Title: PF3D7_0831100, Surface-associated interspersed protein 8.1 (SURFIN 8.1), Plasmodium falciparum [C0H4Z4]

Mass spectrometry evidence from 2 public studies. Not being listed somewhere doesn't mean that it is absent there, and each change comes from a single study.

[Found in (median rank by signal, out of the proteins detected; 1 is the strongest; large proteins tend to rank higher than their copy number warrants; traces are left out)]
gametocytes  #1800 of 4700 (1 study)
cultured cells  #2200 of 3800 (2 studies, 2000 to 2300)

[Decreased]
DPL deletion vs wild type, day 6 — Plasmodium falciparum IGP2 gametocytes in cultured human red blood cells — 1.5x (n=4)